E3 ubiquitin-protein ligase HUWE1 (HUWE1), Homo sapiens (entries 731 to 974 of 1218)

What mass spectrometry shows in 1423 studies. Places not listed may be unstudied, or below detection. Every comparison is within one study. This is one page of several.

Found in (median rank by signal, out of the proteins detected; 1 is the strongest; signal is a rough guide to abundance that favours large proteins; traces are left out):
LN-229 cells | no. 1100 of 2000 (2 studies, 700 to 1600)
stem cell-derived islets | no. 1800 of 4700 (1 study)
soleus muscle | no. 1800 of 4700 (2 studies, 1700 to 1800)
Purkinje cells | no. 1500 of 3400 (1 study)
sputum | no. 1100 of 1800 (1 study)
double-positive cells | no. 2000 of 5800 (1 study)
olfactory neuroepithelial cells | no. 1400 of 2900 (1 study)
cartilage chondrocytes | no. 1500 of 3100 (1 study)
epidermis of skin equivalent | no. 1600 of 3700 (1 study)
sonicate fluid | no. 1400 of 2700 (1 study)
ascending colon | no. 1200 of 2300 (1 study)
urinary bladder | no. 1800 of 4600 (1 study)
occipital artery | no. 1700 of 4200 (1 study)
cardiac organoids | no. 1900 of 5200 (2 studies, 1300 to 2600)
temporal lobe | no. 1600 of 3800 (1 study)
jejunal mucosa | no. 2100 of 6400 (1 study)
C3A cells | no. 1600 of 3400 (1 study)
pluripotent stem cells | no. 2000 of 5600 (1 study)
MDA-MB-415 cells | no. 1700 of 4000 (1 study)
meninges | no. 1400 of 2800 (2 studies, 1400 to 1500)
medulla oblongata | no. 1500 of 2900 (1 study)
HLE-B3 cells | no. 1900 of 4600 (1 study)
PANC-1 and stellate cell co-culture | no. 1300 of 2200 (1 study)
leukemic stem/progenitor cells | no. 2500 of 7800 (1 study)
AC16 cells | no. 2300 of 6500 (2 studies, 1900 to 2600)
2-cell embryo | no. 2200 of 6100 (1 study)
primary hepatocytes | no. 2000 of 4900 (3 studies, 780 to 2500)
NCI-H23 cells | no. 2100 of 5400 (2 studies, 1400 to 2700)
hepatocyte spheroids | no. 1600 of 3400 (2 studies, 1400 to 1900)
HCC1937 cells | no. 1800 of 4100 (1 study)
teratoma | no. 1700 of 3400 (1 study)
cytotrophoblast progenitor cells | no. 1500 of 2900 (1 study)
induced hepatocytes | no. 2200 of 5900 (1 study)
parietal cortex | no. 1800 of 3700 (1 study)
thoracic aorta | no. 2400 of 6800 (1 study)
QH cells | no. 1700 of 3500 (1 study)
left atrial appendage | no. 1400 of 2200 (1 study)
circulating osteoprogenitor cells | no. 1600 of 2900 (1 study)
epithelium overlying fibroblastic foci | no. 1500 of 2500 (1 study)
uterine fluid | no. 1500 of 2400 (1 study)
EBC-1 cells | no. 2100 of 5000 (2 studies, 1900 to 2300)
BT12 cells | no. 1500 of 2400 (1 study)
stratum corneum | no. 1800 of 3500 (1 study)
myotubes | no. 1600 of 2500 (3 studies, 470 to 2300)
CD8+ T cell clones | no. 1700 of 2800 (1 study)
OMM2.5 cells | no. 1800 of 3400 (1 study)
right atrial appendage | no. 2000 of 3900 (1 study)
OMM2.3 cells | no. 1800 of 3300 (1 study)
blastocyst | no. 2400 of 5800 (1 study)
mature monocyte-derived dendritic cells (Homo sapiens with human herpesvirus 1) | no. 1900 of 3800 (1 study)
interventricular septum | no. 2300 of 5400 (1 study)
neutrophils | no. 1800 of 3100 (4 studies, 1300 to 3000)
H1944 cells | no. 1600 of 2700 (1 study)
sensorimotor cortex | no. 1800 of 3200 (1 study)
PEO1 cells | no. 2500 of 6300 (1 study)
HK-2 cells | no. 2200 of 4600 (2 studies, 1300 to 3000)
brainstem | no. 2000 of 4000 (1 study)
trigeminal ganglion | no. 1500 of 2300 (1 study)
fibroblastic foci | no. 1700 of 2700 (1 study)
LN-18 cells | no. 1500 of 2300 (1 study)
bone marrow | no. 2000 of 3800 (2 studies, 1200 to 2800)
middle temporal gyrus | no. 1900 of 3200 (1 study)
SK-N-BE(2)-C cells | no. 2200 of 4700 (1 study)
iPSC-derived macrophages | no. 2200 of 4500 (4 studies, 890 to 2500)
gingival crevicular fluid (Homo sapiens with microbial community) | no. 1600 of 2500 (1 study)
myocardium | no. 1700 of 2800 (1 study)
melanoma tumor | no. 1700 of 2700 (1 study)
CaOV3 cells | no. 2300 of 5000 (1 study)
NCI-H2030 cells | no. 2500 of 5600 (2 studies, 2100 to 2800)
WI-38 cells | no. 1700 of 2500 (1 study)
451Lu cells | no. 2100 of 4000 (1 study)
anus | no. 1700 of 2600 (1 study)
small airway | no. 1700 of 2600 (1 study)
iPSC-derived midbrain dopaminergic neurons | no. 2800 of 6800 (2 studies, 1800 to 3700)
adipose-derived stem cells | no. 1900 of 3100 (1 study)
choroid plexus organoids | no. 2700 of 6300 (1 study)
mitral valve | no. 1900 of 3000 (1 study)
HGEK-16 gingival keratinocytes (Homo sapiens with Aggregatibacter aphrophilus with Aggregatibacter actinomycetemcomitans) | no. 2000 of 3300 (1 study)
jejunal enterocytes | no. 2700 of 6200 (1 study)
HGEK-16 gingival keratinocytes (Homo sapiens with Aggregatibacter aphrophilus) | no. 2100 of 3300 (1 study)
colon cancer cells | no. 2800 of 6100 (1 study)
carotid atherosclerotic plaque | no. 2400 of 4400 (1 study)
IMR-90 cells | no. 3100 of 7500 (1 study)
LGG275 astrocytoma cells | no. 2700 of 5300 (1 study)
CuFi-5 cells | no. 2200 of 3700 (1 study)
HGEK-16 gingival keratinocytes (Homo sapiens with Aggregatibacter actinomycetemcomitans) | no. 2100 of 3300 (1 study)
HGEK-16 gingival keratinocytes | no. 2100 of 3100 (1 study)
microglia | no. 3200 of 7200 (1 study)
HMEC-1 cells | no. 2200 of 3300 (1 study)
bile duct | no. 2600 of 4600 (1 study)
OV231 cells | no. 3300 of 7200 (1 study)
aortic valve | no. 2400 of 3800 (1 study)
rectal cancer | no. 2700 of 4000 (1 study)
tumor-associated macrophages | no. 3000 of 4700 (2 studies, 1800 to 4200)

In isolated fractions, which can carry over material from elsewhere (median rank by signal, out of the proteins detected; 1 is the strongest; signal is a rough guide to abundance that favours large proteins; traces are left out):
MDA-MB-231 cells, sheddome supernatant | no. 34 of 2100 (1 study)
Huh7 cells, cytoplasm | no. 69 of 5700 (1 study)
iPSC-derived cortical neurons, insoluble fraction | no. 67 of 3200 (1 study)
T-47D cells, extracellular vesicles | no. 39 of 690 (1 study)
LNCaP cells, extracellular vesicles | no. 110 of 3800 (1 study)
K562 cells, NP-40-soluble fraction | no. 130 of 5400 (1 study)
H1975 cells, culture medium | no. 60 of 1200 (1 study)
fetal cortex cerebroids, insoluble extracellular matrix fraction | no. 89 of 2500 (1 study)
plasma cells, cell surface | no. 110 of 3500 (1 study)
fibroblasts, cytosol | no. 140 of 6100 (1 study)
fibroblasts, cytosol (Homo sapiens with Murine respirovirus) | no. 150 of 5900 (1 study)
cerebrospinal fluid, extracellular vesicles | no. 45 of 470 (1 study)
metastatic melanoma tissue, extracellular vesicles | no. 170 of 6000 (1 study)
cerebral cortex, synaptoneurosomes | no. 210 of 5400 (1 study)
DiFi cells, extracellular nanoparticles | no. 100 of 1300 (1 study)
HEK293 cells, soluble fraction | no. 210 of 4300 (1 study)
HEK293T cells, FUS droplets | no. 160 of 2400 (1 study)
HEK293 cells, cytosol | no. 160 of 2200 (2 studies, 160 to 170)
HBEC34-KT cells, culture medium | no. 260 of 5000 (1 study)
naive pluripotent stem cells, chromatin | no. 280 of 5600 (1 study)
RT4 cells, amyloid fraction | no. 140 of 1300 (1 study)
fibroblasts, nucleus | no. 320 of 6600 (1 study)
fibroblasts, nucleus (Homo sapiens with Murine respirovirus) | no. 350 of 6600 (1 study)
MHCCLM3 cells, extracellular vesicles | no. 170 of 1500 (1 study)
angular gyrus, sarkosyl-insoluble fraction | no. 400 of 7500 (1 study)
HT-1197 cells, amyloid fraction | no. 180 of 1500 (1 study)
angular gyrus, Sarkosyl-soluble fraction | no. 300 of 4000 (1 study)
MHCC97L cells, extracellular vesicles | no. 190 of 1500 (1 study)
MT-2 cells, culture medium (Homo sapiens with human T-lymphotropic virus 1) | no. 150 of 830 (1 study)
middle frontal gyrus, membranes | no. 220 of 1700 (1 study)
HEK293T cells, microsomes | no. 430 of 6400 (1 study)
SH-SY5Y cells, mitochondria | no. 300 of 3000 (1 study)
H522 cells, culture medium | no. 200 of 1300 (1 study)
ASC52telo cells, extracellular vesicles | no. 350 of 3700 (1 study)
REH cells, cell surface | no. 280 of 2300 (1 study)
H2228 cells, culture medium | no. 220 of 1300 (1 study)
PC-3 cells, extracellular vesicles | no. 360 of 3600 (1 study)
TOM-1 cells, cell surface | no. 310 of 2300 (1 study)
ARH-77 cells, cell surface | no. 320 of 2500 (1 study)
HNSCC cell lines, culture medium | no. 370 of 3000 (1 study)
glioblastoma cells, culture medium | no. 330 of 2300 (1 study)
KOPN-8 cells, cell surface | no. 320 of 2100 (1 study)
EBV B lymphoblastoid cells, cell surface | no. 360 of 2700 (1 study)
Jurkat cells, extracellular vesicles | no. 450 of 4100 (2 studies, 370 to 530)
primary NK cells, extracellular vesicles | no. 300 of 1700 (1 study)
HF-TERT fibroblasts, cell surface (Homo sapiens with human cytomegalovirus) | no. 290 of 1700 (1 study)
H1299 cells, nuclear inclusions | no. 410 of 3300 (1 study)
red blood cells, membranes | no. 250 of 1100 (1 study)
BV-173 cells, cell surface | no. 380 of 2500 (1 study)
HEK293T cells, extracellular vesicles | no. 360 of 2100 (3 studies, 350 to 780)
LAPC-4 cells, extracellular vesicles | no. 590 of 5600 (1 study)
BEL-1 cells, cell surface | no. 380 of 2300 (1 study)
U937 cells, culture medium | no. 370 of 2100 (1 study)
SW480 cells, extracellular vesicles | no. 370 of 2000 (1 study)
fibroblasts, organelles (Homo sapiens with Murine respirovirus) | no. 670 of 6700 (1 study)
HEK293F cells, cytoplasm | no. 640 of 5700 (1 study)
brain white matter, myelin | no. 580 of 4600 (1 study)
pancreatic stellate cells, culture medium | no. 400 of 2100 (1 study)
SEM cells, cell surface | no. 430 of 2400 (1 study)
retinal pigment epithelium, mitochondria-enriched fraction | no. 570 of 4100 (1 study)
fibroblasts, organelles | no. 720 of 6700 (1 study)
C-33 A cells, cytoplasm | no. 430 of 2300 (1 study)
spinal cord, synaptoneurosomes | no. 670 of 5500 (1 study)
HEK293 cells, polysome fractions 11-20 | no. 430 of 2300 (1 study)
breast fibroblasts, extracellular vesicles | no. 390 of 1900 (1 study)
KE-37 cells, centrosomes | no. 510 of 3000 (1 study)
fetal cortex cerebroids, soluble ECM fraction | no. 500 of 2800 (1 study)
cerebral cortex, microvessels | no. 750 of 6100 (1 study)
RPMI 8226 cells, cell surface | no. 520 of 2900 (2 studies, 420 to 620)
Ewing sarcoma xenograft tumors, plasma membrane (Homo sapiens with Mus musculus) | no. 420 of 1800 (1 study)
colorectal cancer cell lines, culture medium | no. 640 of 4100 (1 study)
cancer-associated fibroblasts, culture medium | no. 650 of 4100 (1 study)
PANC-1 cells, culture medium | no. 540 of 2800 (1 study)
RPE1 cells, DNA-protein cross-links | no. 500 of 2200 (1 study)
AMO-1 cells, cell surface | no. 590 of 3000 (2 studies, 390 to 790)
L363 cells, cell surface | no. 590 of 3000 (1 study)
Expi293F cells, extracellular vesicles | no. 580 of 2900 (1 study)
HCT116 cells, cytoplasm | no. 610 of 3000 (2 studies, 600 to 610)
HEK293 cells, polysome fractions 9-10 | no. 600 of 2900 (1 study)
MOLM-14 cells, extracellular vesicles | no. 600 of 2800 (1 study)
bronchoalveolar lavage fluid, depleted of abundant proteins | no. 490 of 1700 (1 study)
T128 cells, cell surface | no. 640 of 2800 (1 study)
SW480 cells, culture medium | no. 590 of 2200 (1 study)
iPSC-derived astrocytes, extracellular vesicles (Homo sapiens with JC polyomavirus) | no. 760 of 3600 (1 study)
fetal cortex cerebroids, cellular CHAPS-soluble fraction | no. 660 of 2700 (1 study)
SUP-B15 cells, cell surface | no. 620 of 2300 (1 study)
NCCIT cells, membranes | no. 750 of 3400 (1 study)
iPSC-derived motor neurons, synaptosomes | no. 750 of 3300 (1 study)
virions (Human betaherpesvirus 5 with Homo sapiens) | no. 690 of 2800 (1 study)
RS4;11 cells, cell surface | no. 690 of 2600 (1 study)
pancreatic cancer cell lines, culture medium | no. 880 of 4100 (1 study)
foreskin fibroblasts, cytoplasm | no. 1000 of 5900 (1 study)
U2OS cells, mitochondria | no. 630 of 2100 (1 study)
SU-DHL-5 cells, chromatin | no. 820 of 3400 (1 study)
hippocampus, RIPA buffer extract | no. 910 of 4200 (1 study)
U2OS cells, microtubule-enriched residue | no. 750 of 2800 (1 study)
iPSC-derived astrocytes, extracellular vesicles | no. 850 of 3600 (1 study)
NCI-H358 cells in decellularized lung scaffold, extracellular matrix extract (Homo sapiens with Rattus norvegicus) | no. 780 of 3000 (1 study)
PANC-1 cells, extracellular vesicles | no. 720 of 2500 (1 study)
lung cancer cell lines, culture medium | no. 960 of 4100 (1 study)
LS1034 cells, culture medium | no. 1100 of 5700 (1 study)
MDA-MB-231 cells, culture medium | no. 860 of 3000 (1 study)
white matter, extracellular vesicles | no. 950 of 3500 (1 study)
nasal epithelial cells, mucus | no. 1000 of 4000 (1 study)
bronchial epithelial cells, mucus | no. 1000 of 4000 (1 study)
MDA-MB-231 cells, cytosol | no. 1100 of 4200 (1 study)
MDA-MB-231 cells, nucleus | no. 1200 of 4600 (1 study)
engineered vascular tissue, ECM-enriched extract (guanidine) | no. 1600 of 7800 (1 study)
rhabdomyosarcoma cells, membranes | no. 1300 of 4500 (1 study)
neuroblastoma xenograft, plasma membrane | no. 1300 of 4400 (1 study)
engineered vascular tissue, soluble extract | no. 1800 of 8100 (1 study)
BLaER1 cells, chromatin | no. 1400 of 4800 (1 study)

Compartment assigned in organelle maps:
cytosol | U2OS cells, HEK293 cells, iPSC-CMs, CFBE41o- cells, A549 cells
nucleus | HCT116 cells

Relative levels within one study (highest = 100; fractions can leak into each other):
thyroid cancer cells 100, pleura cancer cell lines 78, haematopoietic and lymphoid cancer cell lines 73, stomach cancer cell lines 66, down to autonomic ganglia cancer cell lines 35
liver sinusoidal endothelial cells 100, hepatic stellate cells 93, hepatocytes 40, Kupffer cells 36
REH cells cell surface 100, TOM-1 cells cell surface 93, KOPN-8 cells cell surface 66, EBV B lymphoblastoid cells cell surface 59, down to RS4;11 cells cell surface 25
Kasumi-1 cells 100, MM6 cells 98, Mono-Mac-6 cells 98, U-937 cells 97, down to THP-1 cells 42
A375 cells 100, RPMI-7951 cells 67, SH-4 cells 67, G-361 cells 46, down to SK-MEL-3 cells 12
PL45 cells 100, Hs 766T cells 76, AsPC-1 cells 18, MIA PaCa-2 cells 15
U2OS cells 100, HEK293T cells 98, RPE1 cells 77, HCT116 cells 50
SNU-387 cells 100, PLC/PRF/5 cells 42, HLE cells 35, Huh7 cells 33, down to SNU-182 cells 10
NCI-H1975 cells 100, A431 cells 69, MCF7 cells 54, LPS141 cells 45, down to NCI-H2030 cells 24
Panc 10.05 cells 100, PANC-1 cells 87, MIA PaCa-2 cells 60, HPAC cells 57, down to AsPC-1 cells 39
GAMG cells 100, Jurkat cells 76, A549 cells 66, LNCaP cells 65, down to K562 cells 27
SNU-387 cells 100, PLC/PRF/5 cells 41, PH5CM-LTb1 cells 41, PH5CH-LTm cells 35, down to SNU-182 cells 10
GIN31 cells 100, GIN8 cells 72, astrocytes 20, GIN28 cells 19
PANC-1 cells 100, PANC-1 and stellate cell co-culture 80, pancreatic stellate cells 4
SK-OV-3 cells 100, NIH:OVCAR-3 cells 99, IGROV1 cells 80, OVSAHO cells 80, down to CaOV3 cells 34
reticulocytes 100, bone marrow reticulocytes 81, red blood cells 38
fractions of neural stem cells: cytosol 100, whole 86, nucleus 20
MOLM-16 cells 100, NOMO-1 cells 94, K562 cells 33
MDA-MB-231 cells 100, BT-549 cells 57, MCF10A cells 39
fractions of HEK293T cells: whole 100, microsomes 83, REEP5-positive ER membrane vesicles 56

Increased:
TGS1 knockdown vs control shRNA, in human acute myeloid leukaemia cells: 1.6× (n=3)
term vs second trimester gestation, in extracellular vesicles isolated from human amniotic fluid: 1.8× (n=6)
EBV infection (4 days) vs uninfected, in primary B cells isolated from human peripheral blood and cultured: 1.6× (n=3)
EBV infection (7 days) vs uninfected, in primary B cells isolated from human peripheral blood and cultured: 1.6× (n=3)
EBV infection (14 days) vs uninfected, in primary B cells isolated from human peripheral blood and cultured: 1.7× (n=3)
EBV infection (28 days) vs uninfected, in primary B cells isolated from human peripheral blood and cultured: 1.7× (n=3)
BT-549 triple-negative breast cancer cells vs non-tumorigenic MCF-10A cells, in human BT-549 breast cancer cells vs human MCF-10A breast epithelial cells: 1.5× (n=9)
SARS-CoV-2 infection (24 h) vs mock, in human Calu-3 cells: 1.4× (n=3)
colon tumour vs non-tumour mucosa, in extracellular vesicles isolated from the interstitium of human colon tissue: 1.9× (n=10)
neurons vs neural progenitor cells, in cortical neurons differentiated from human induced pluripotent stem cells vs neural progenitor cells differentiated from human induced pluripotent stem cells: 1.7× (n=6)
14 days of differentiation (PBS) vs undifferentiated, in human neural stem cells differentiated in culture for 14 days vs human neural stem cells in culture: 1.6× (n=3)
3D bioreactor vs 2D plate culture, exomeres, in conditioned medium of human DiFi colorectal cancer cells: 3.6× (n=3)
heat shock vs control, in crude chromatin fraction of human HEK293 cells: 2.7× (n=3)
heat shock followed by recovery vs control, in crude chromatin fraction of human HEK293 cells: 2.5× (n=3)
Httex1 72Q vs Httex1 16Q, in urea-soluble insoluble fraction of human HEK293 cells transfected with huntingtin exon 1 constructs: 2.1× (n=3)
Httex1 72Q-GFP vs GFP alone, in urea-soluble insoluble fraction of human HEK293 cells transfected with huntingtin exon 1 constructs: 2.7× (n=3)